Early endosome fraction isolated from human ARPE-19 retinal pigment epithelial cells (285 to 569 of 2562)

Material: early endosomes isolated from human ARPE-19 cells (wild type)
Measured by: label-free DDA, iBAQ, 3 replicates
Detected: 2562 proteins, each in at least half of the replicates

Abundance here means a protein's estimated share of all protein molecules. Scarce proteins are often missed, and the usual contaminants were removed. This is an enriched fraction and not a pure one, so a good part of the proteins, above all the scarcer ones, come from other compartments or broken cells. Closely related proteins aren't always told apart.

HLA-B [P01889]: 0.068%, known location: cell membrane and endoplasmic reticulum; ACTR3 [P61158]: 0.066%, known location: cytoplasm and cytoskeleton; BAIAP2 [Q9UQB8]: 0.066%, known location: cytoplasm and membrane; SRC [P12931]: 0.066%, known location: cell membrane and mitochondrion; ERGIC1 [Q969X5]: 0.066%, known location: endoplasmic reticulum and Golgi; TSPAN4 [O14817]: 0.066%, known location: cell membrane; GRN [P28799]: 0.066%, known location: secreted and lysosome; VDAC2 [P45880]: 0.065%, known location: mitochondrion and membrane; ACTR2 [P61160]: 0.065%, known location: cytoplasm and cytoskeleton; SNX6 [Q9UNH7]: 0.064%, known location: early endosome and early endosome membrane; ERLIN2 [O94905]: 0.064%, known location: endoplasmic reticulum; LIN7C [Q9NUP9]: 0.063%, known location: cell membrane and basolateral cell membrane; STOM [P27105]: 0.063%, known location: cell membrane and cytoplasm; TMED5 [Q9Y3A6]: 0.063%, known location: endoplasmic reticulum and Golgi; RAB34 [Q9BZG1]: 0.063%, known location: cytoplasm and Golgi; CADM1 [Q9BY67]: 0.062%, known location: cell membrane and synapse; SPRYD7 [Q5W111]: 0.062%; RPL36 [Q9Y3U8]: 0.062%, known location: cytoplasm and cytosol; RPL10A [P62906]: 0.062%, known location: cytoplasm; RPN1 [P04843]: 0.062%, known location: endoplasmic reticulum and melanosome; SLC67A1 [Q96BI1]: 0.061%, known location: apical cell membrane; SSR4 [P51571]: 0.061%, known location: endoplasmic reticulum; RALB [P11234]: 0.061%, known location: cell membrane and midbody; SPCS1 [Q9Y6A9]: 0.061%, known location: endoplasmic reticulum; RP2 [O75695]: 0.06%, known location: cell membrane and cell projection; RAP2B [P61225]: 0.06%, known location: recycling endosome membrane; SNAP23 [O00161]: 0.059%, known location: cell membrane and synapse.
OCC1 [Q8TAD7]: 0.059%; VAT1 [Q99536]: 0.059%, known location: cytoplasm and mitochondrion; ACSL4 [O60488]: 0.059%, known location: mitochondrion and peroxisome; DCBLD2 [Q96PD2]: 0.059%, known location: membrane; CFL1 [P23528]: 0.059%, known location: nucleus and cytoplasm; ITGA5 [P08648]: 0.059%, known location: cell membrane and cell junction; SEC61B [P60468]: 0.059%, known location: endoplasmic reticulum; ACTN1 [P12814]: 0.058%, known location: cytoplasm and cytoskeleton; VTI1B [Q9UEU0]: 0.058%, known location: early endosome membrane and late endosome membrane; TMEM109 [Q9BVC6]: 0.058%, known location: nucleus and endoplasmic reticulum; PLXNB2 [O15031]: 0.058%, known location: cell membrane; DPM3 [Q9P2X0]: 0.058%, known location: endoplasmic reticulum; TMEM205 [Q6UW68]: 0.058%, known location: membrane; VKORC1 [Q9BQB6]: 0.057%, known location: endoplasmic reticulum; PLS3 [P13797]: 0.057%, known location: cytoplasm; RAB5B [P61020]: 0.057%, known location: cell membrane and early endosome membrane; CYB5R3 [P00387]: 0.057%, known location: endoplasmic reticulum and mitochondrion; APLP2 [Q06481]: 0.057%, known location: cell membrane and nucleus; CAT [P04040]: 0.057%, known location: peroxisome; PLOD2 [E7ETU9]: 0.057%; HSD17B4 [P51659]: 0.056%, known location: peroxisome; YIPF5 [Q969M3]: 0.056%, known location: endoplasmic reticulum and Golgi; SLC31A1 [O15431]: 0.056%, known location: cell membrane and early endosome membrane; DDR2 [Q16832]: 0.056%, known location: cell membrane; RRAS [P10301]: 0.055%, known location: cell membrane; RTN4 [Q9NQC3]: 0.055%, known location: endoplasmic reticulum and cell membrane; FERMT2 [Q96AC1]: 0.054%, known location: cytoplasm and cell cortex.
PRDX1 [Q06830]: 0.054%, known location: cytoplasm and melanosome; UTRN [P46939]: 0.054%, known location: postsynaptic cell membrane and cytoplasm; JAM3 [Q9BX67]: 0.054%, known location: cell membrane and cell junction; YIF1A [O95070]: 0.054%, known location: endoplasmic reticulum and Golgi; SPTBN1 [Q01082]: 0.054%, known location: cytoplasm and cytoskeleton; GOLGB1 [Q14789]: 0.054%, known location: Golgi; TM9SF4 [Q92544]: 0.054%, known location: membrane and Golgi; LPCAT2 [Q7L5N7]: 0.053%, known location: endoplasmic reticulum and Golgi; ERP44 [Q9BS26]: 0.053%, known location: endoplasmic reticulum; SEC23A [Q15436]: 0.053%, known location: cytoplasmic vesicle and copii-coated vesicle membrane; PTGIS [Q16647]: 0.053%, known location: endoplasmic reticulum; FTH1 [P02794]: 0.053%, known location: cytoplasm and lysosome; YWHAG [P61981]: 0.053%, known location: cytoplasm and cytosol; APMAP [Q9HDC9]: 0.052%, known location: membrane; CSRP2 [Q16527]: 0.052%, known location: nucleus; GPR143 [P51810]: 0.051%, known location: melanosome membrane and lysosome; LAMTOR1 [Q6IAA8]: 0.051%, known location: lysosome and late endosome membrane; RPL23 [P62829]: 0.051%, known location: cytoplasm; RPN2 [P04844]: 0.05%, known location: endoplasmic reticulum; RPL14 [P50914]: 0.05%, known location: cytoplasm; CALD1 [Q05682]: 0.05%, known location: cytoplasm and cytoskeleton; GJA1 [P17302]: 0.049%, known location: cell membrane and cell junction; KRAS [P01116]: 0.049%, known location: cell membrane and endomembrane system; CAPN5 [O15484]: 0.049%; SDC4 [P31431]: 0.049%, known location: membrane and secreted; ARPC2 [O15144]: 0.049%, known location: cytoplasm and cytoskeleton; SPCS3 [P61009]: 0.049%, known location: endoplasmic reticulum.
MCAM [P43121]: 0.049%, known location: membrane; NAPA [P54920]: 0.049%, known location: cell membrane; LNPEP [Q9UIQ6]: 0.049%, known location: cell membrane and secreted; CYB5A [P00167]: 0.048%, known location: endoplasmic reticulum and microsome membrane; BPNT2 [Q9NX62]: 0.048%, known location: Golgi; ARF6 [P62330]: 0.048%, known location: cytoplasm and cytosol; EPB41L3 [A8K968]: 0.048%; SLC5A3 [P53794]: 0.048%, known location: apical cell membrane and basolateral cell membrane; LRRC1 [Q9BTT6]: 0.047%, known location: cytoplasm and membrane; ANO6 [Q4KMQ2]: 0.047%, known location: cell membrane; RAB5A [P20339]: 0.047%, known location: cell membrane and early endosome membrane; EEF2 [P13639]: 0.046%, known location: cytoplasm and nucleus; YIPF4 [Q9BSR8]: 0.046%, known location: Golgi; CTSB [P07858]: 0.046%, known location: lysosome and melanosome; DNAJC13 [O75165]: 0.046%, known location: early endosome and early endosome membrane; EBP [Q15125]: 0.046%, known location: endoplasmic reticulum and nucleus; SLC7A1 [P30825]: 0.046%, known location: cell membrane; ILK [Q13418]: 0.046%, known location: cell junction and focal adhesion; CLIC4 [Q9Y696]: 0.046%, known location: cytoplasm and cytoskeleton; CD33 [P20138]: 0.045%, known location: cell membrane and peroxisome; CAVIN1 [Q6NZI2]: 0.045%, known location: membrane and caveola; NPC1 [O15118]: 0.045%, known location: late endosome membrane and lysosome; CD46 [P15529]: 0.045%, known location: cytoplasmic vesicle and secretory vesicle; RAB23 [Q9ULC3]: 0.045%, known location: cell membrane and cytoplasm; GOLGA7 [Q7Z5G4]: 0.044%, known location: Golgi; GOLM1 [Q8NBJ4]: 0.044%, known location: Golgi; PTP4A2 [Q12974]: 0.044%, known location: cell membrane and early endosome.
B3GAT3 [O94766]: 0.044%, known location: Golgi; GALNT7 [Q86SF2]: 0.044%, known location: Golgi; F3 [P13726]: 0.043%, known location: membrane and secreted; PTTG1IP [P53801]: 0.043%, known location: membrane and cytoplasm; CNN3 [Q15417]: 0.043%; SNTB2 [Q13425]: 0.043%, known location: membrane and cytoplasmic vesicle; CCT7 [Q99832]: 0.043%, known location: cytoplasm; MYL1/MYL3 [P05976]: 0.043%; RPS18 [P62269]: 0.042%, known location: cytoplasm; ATL3 [Q6DD88]: 0.042%, known location: endoplasmic reticulum; GNS [P15586]: 0.042%, known location: lysosome; SURF4 [O15260]: 0.041%, known location: endoplasmic reticulum and Golgi; PDIA4 [P13667]: 0.041%, known location: endoplasmic reticulum and melanosome; PALS1 [Q8N3R9]: 0.041%, known location: Golgi and cell membrane; PTK7 [Q13308]: 0.041%, known location: membrane and cell junction; TCP1 [P17987]: 0.041%, known location: cytoplasm and cytosol; TMEM30A [Q9NV96]: 0.041%, known location: membrane and cell membrane; PPP1CB [P62140]: 0.041%, known location: cytoplasm and nucleus; RPL5 [P46777]: 0.041%, known location: cytoplasm and nucleus; CTTN [Q14247]: 0.04%, known location: cytoplasm and cytoskeleton; GNB4 [Q9HAV0]: 0.04%; STX3 [Q13277]: 0.04%, known location: apical cell membrane and nucleus; STX12 [Q86Y82]: 0.04%, known location: endosome membrane and Golgi; CLINT1 [Q14677]: 0.04%, known location: cytoplasm and perinuclear region; ATP6V1C1 [P21283]: 0.04%, known location: cytoplasmic vesicle and secretory vesicle; ATP2B1 [P20020]: 0.04%, known location: cell membrane and basolateral cell membrane; GSTK1 [Q9Y2Q3]: 0.04%, known location: peroxisome.
HRAS [P01112]: 0.039%, known location: cell membrane and Golgi; EPS8 [Q12929]: 0.039%, known location: cytoplasm and cell cortex; IST1 [P53990]: 0.039%, known location: cytoplasmic vesicle and cytoplasm; MAN2A1 [Q16706]: 0.039%, known location: Golgi; SERINC1 [Q9NRX5]: 0.039%, known location: endoplasmic reticulum; CAPZB [B1AK87]: 0.039%; LHFPL2 [Q6ZUX7]: 0.039%, known location: membrane; ATP2A2 [P16615]: 0.038%, known location: endoplasmic reticulum and sarcoplasmic reticulum membrane; IER3IP1 [Q9Y5U9]: 0.038%, known location: endoplasmic reticulum; ARPC3 [O15145]: 0.038%, known location: cytoplasm and cytoskeleton; CCT4 [P50991]: 0.038%, known location: cytoplasm and melanosome; PLCD3 [Q8N3E9]: 0.038%, known location: membrane and cytoplasm; RPL24 [P83731]: 0.038%, known location: cytoplasm; MME [P08473]: 0.038%, known location: cell membrane; TECR [Q9NZ01]: 0.037%, known location: endoplasmic reticulum; CLDND1 [D6RC11]: 0.037%; PCYOX1 [Q9UHG3]: 0.037%, known location: lysosome; ARF1/ARF3 [P84077]: 0.037%, known location: Golgi and synapse; CCN1 [O00622]: 0.037%, known location: secreted; EPHX1 [P07099]: 0.036%, known location: microsome membrane and endoplasmic reticulum; APH1A [Q96BI3]: 0.036%, known location: endoplasmic reticulum and Golgi; DAG1 [Q14118]: 0.036%, known location: secreted and extracellular space; RPL9 [P32969]: 0.035%, known location: cytoplasm; DSG2 [Q14126]: 0.035%, known location: cell membrane and cell junction; PLSCR3 [Q9NRY6]: 0.034%, known location: mitochondrion and nucleus; AP1G1 [O43747]: 0.034%, known location: Golgi and cytoplasmic vesicle; STX8 [Q9UNK0]: 0.034%, known location: membrane.
RPS25 [P62851]: 0.034%, known location: cytoplasm; TM9SF1 [O15321]: 0.034%, known location: lysosome and cytoplasmic vesicle; CMTM6 [Q9NX76]: 0.034%, known location: cell membrane and early endosome membrane; RAB18 [Q9NP72]: 0.034%, known location: endoplasmic reticulum and Golgi; SEC61A1/SEC61A2 [P61619]: 0.034%, known location: endoplasmic reticulum; EDIL3 [O43854]: 0.034%, known location: secreted; CD99L2 [Q8TCZ2]: 0.033%, known location: cell membrane and cell junction; MGAT4B [Q9UQ53]: 0.033%, known location: Golgi; MPDU1 [O75352]: 0.033%, known location: membrane; TSPAN6 [O43657]: 0.033%, known location: membrane; PKP4 [Q99569]: 0.033%, known location: cell junction and desmosome; ASPH [Q12797]: 0.033%, known location: endoplasmic reticulum and sarcoplasmic reticulum membrane; VPS29 [Q9UBQ0]: 0.033%, known location: cytoplasm and membrane; VTI1A [Q96AJ9]: 0.033%, known location: cytoplasmic vesicle and Golgi; TUBA1B [P68363]: 0.032%, known location: cytoplasm and cytoskeleton; RELL1 [Q8IUW5]: 0.032%, known location: cell membrane; RPS9 [P46781]: 0.032%, known location: cytoplasm and nucleus; RPL17 [P18621]: 0.032%, known location: cytoplasm; SORT1 [Q99523]: 0.032%, known location: Golgi and endosome membrane; OXTR [P30559]: 0.032%, known location: cell membrane; SLC30A7 [Q8NEW0]: 0.032%, known location: Golgi and cytoplasmic vesicle; TMX1 [Q9H3N1]: 0.032%, known location: endoplasmic reticulum and mitochondrion; TMEM179B [Q7Z7N9]: 0.032%, known location: membrane; GOLIM4 [O00461]: 0.031%, known location: Golgi and endosome membrane; CMTM7 [Q96FZ5]: 0.031%, known location: membrane; RDH11 [Q8TC12]: 0.031%, known location: endoplasmic reticulum; F11R [Q9Y624]: 0.031%, known location: cell junction and tight junction.
CMTM4 [Q8IZR5]: 0.031%, known location: membrane; GOLT1B [Q9Y3E0]: 0.031%, known location: Golgi; TMEM106B [Q9NUM4]: 0.031%, known location: late endosome membrane and lysosome; YWHAQ [P27348]: 0.031%, known location: cytoplasm; ATP6V0A1 [Q93050]: 0.031%, known location: cytoplasmic vesicle and clathrin-coated vesicle membrane; LAMTOR2 [Q9Y2Q5]: 0.031%, known location: late endosome membrane and lysosome; PTGES [O14684]: 0.031%, known location: membrane and cytoplasm; PRCP [P42785]: 0.03%, known location: lysosome; ABCC1 [P33527]: 0.03%, known location: cell membrane and basolateral cell membrane; TMEM165 [Q9HC07]: 0.03%, known location: Golgi; SEC62 [Q99442]: 0.03%, known location: endoplasmic reticulum; F2R [P25116]: 0.03%, known location: cell membrane; PROCR [Q9UNN8]: 0.03%, known location: membrane; GPC1 [P35052]: 0.03%, known location: cell membrane and endosome; SRPRB [Q9Y5M8]: 0.03%, known location: endoplasmic reticulum; G6PD [P11413]: 0.03%, known location: cytoplasm and cytosol; PHGDH [O43175]: 0.029%; PARVA [Q9NVD7]: 0.029%, known location: cell junction and focal adhesion; PTPRK [Q15262]: 0.029%, known location: cell junction and adherens junction; TUBB4B/TUBB4A [P68371]: 0.029%, known location: cytoplasm and cytoskeleton; NFASC [O94856]: 0.029%, known location: cell membrane and cell junction; SEZ6L2 [A0A087WYL5]: 0.029%; HS2ST1 [Q7LGA3]: 0.029%, known location: Golgi; SLC39A14 [Q15043]: 0.029%, known location: cell membrane and apical cell membrane; CRB2 [Q5IJ48]: 0.029%, known location: apical cell membrane and cytoplasm; PALS2 [Q9NZW5]: 0.029%, known location: membrane; VAPB [O95292]: 0.029%, known location: endoplasmic reticulum.
VDAC1 [P21796]: 0.029%, known location: mitochondrion and cell membrane; SYPL1 [C9JYN0]: 0.029%; LASP1 [Q14847]: 0.029%, known location: cytoplasm and cell cortex; MET [P08581]: 0.029%, known location: membrane and secreted; NUMB [P49757]: 0.028%, known location: cell membrane and endosome membrane; RPS6 [P62753]: 0.028%, known location: cytoplasm and nucleus; DBN1 [Q16643]: 0.028%, known location: cytoplasm and cell projection; SDC2 [P34741]: 0.028%, known location: membrane; RARRES2 [Q99969]: 0.028%, known location: secreted; NSF [P46459]: 0.028%, known location: cytoplasm; MPDZ [O75970]: 0.028%, known location: cell membrane and apical cell membrane; ARL8A [Q96BM9]: 0.028%, known location: late endosome membrane and lysosome; ATP6V1G1 [O75348]: 0.028%, known location: apical cell membrane; SMIM1 [B2RUZ4]: 0.028%, known location: cell membrane; MLEC [Q14165]: 0.028%, known location: endoplasmic reticulum; NF2 [P35240]: 0.027%, known location: cell projection and filopodium membrane; CA9 [Q16790]: 0.027%, known location: nucleus and nucleolus; NCSTN [Q92542]: 0.027%, known location: membrane and cytoplasmic vesicle membrane; CPD [O75976]: 0.027%, known location: cell membrane; KRT18 [P05783]: 0.027%, known location: nucleus and cytoplasm; C1QTNF5 [Q9BXJ0]: 0.027%, known location: secreted; NCL [P19338]: 0.027%, known location: nucleus and nucleolus; ALDH3A2 [P51648]: 0.027%, known location: microsome membrane and endoplasmic reticulum; HYOU1 [Q9Y4L1]: 0.027%, known location: endoplasmic reticulum; SACM1L [Q9NTJ5]: 0.027%, known location: endoplasmic reticulum and Golgi; NPC2 [P61916]: 0.027%, known location: secreted and endoplasmic reticulum; SPECC1 [Q5M775]: 0.027%, known location: nucleus and membrane.
YWHAB [P31946]: 0.027%, known location: cytoplasm and melanosome; ARPC1B [O15143]: 0.027%, known location: cytoplasm and cytoskeleton; DIPK2A [Q8NDZ4]: 0.027%, known location: cytoplasmic vesicle and copi-coated vesicle; MATN2 [O00339]: 0.027%, known location: secreted; TSPAN9 [O75954]: 0.026%, known location: membrane; CD82 [P27701]: 0.026%, known location: cell membrane and cytoplasmic vesicle; SLC16A2 [P36021]: 0.026%, known location: cell membrane and apical cell membrane; HSP90AB1 [P08238]: 0.026%, known location: cytoplasm and melanosome; DDOST [P39656]: 0.026%, known location: endoplasmic reticulum; ESYT1 [Q9BSJ8]: 0.026%, known location: endoplasmic reticulum and cell membrane; SDCBP [O00560]: 0.025%, known location: cell junction and focal adhesion; LDHB [P07195]: 0.025%, known location: cytoplasm and mitochondrion; GNG5 [P63218]: 0.025%, known location: cell membrane; CAPZA2 [P47755]: 0.025%; CAV2 [P51636]: 0.025%, known location: nucleus and cytoplasm; SSR1 [P43307]: 0.025%, known location: endoplasmic reticulum; LMAN2L [Q9H0V9]: 0.025%, known location: endoplasmic reticulum and Golgi; RPS8 [P62241]: 0.025%, known location: cytoplasm and membrane; GOSR2 [O14653]: 0.025%, known location: Golgi and endoplasmic reticulum; LRRC59 [Q96AG4]: 0.025%, known location: microsome membrane and endoplasmic reticulum; RAB22A [Q9UL26]: 0.025%, known location: endosome membrane and cell membrane; STT3A [P46977]: 0.025%, known location: endoplasmic reticulum; PLPP1 [O14494]: 0.025%, known location: cell membrane and apical cell membrane; ITGA6 [P23229]: 0.025%, known location: cell membrane; H7C1U7: 0.025%; FGF2 [P09038]: 0.024%, known location: secreted and nucleus; CCDC47 [Q96A33]: 0.024%, known location: endoplasmic reticulum and rough endoplasmic reticulum membrane.
ANXA5 [P08758]: 0.024%; CLCN7 [P51798]: 0.024%, known location: lysosome; TARS1 [P26639]: 0.024%, known location: cytoplasm; SLC39A6 [Q13433]: 0.024%, known location: cell membrane and cell projection; ITGA11 [Q9UKX5]: 0.024%, detected in 2 of 3, known location: membrane; ATP13A3 [Q9H7F0]: 0.024%, known location: recycling endosome membrane and early endosome membrane; ITM2B [Q9Y287]: 0.024%, known location: Golgi and cell membrane; TSPAN3 [O60637]: 0.024%, known location: membrane; MBOAT7 [Q96N66]: 0.024%, known location: endoplasmic reticulum; RAB9A [P51151]: 0.024%, known location: cell membrane and endoplasmic reticulum; SLC2A3/SLC2A14 [P11169]: 0.024%, known location: cell membrane and perikaryon; SEPTIN7 [Q16181]: 0.024%, known location: cytoplasm and chromosome; FAM234A [Q9H0X4]: 0.024%, known location: membrane; MARCKSL1 [P49006]: 0.024%, known location: cytoplasm and cytoskeleton; VLDLR [P98155]: 0.024%, known location: cell membrane and membrane.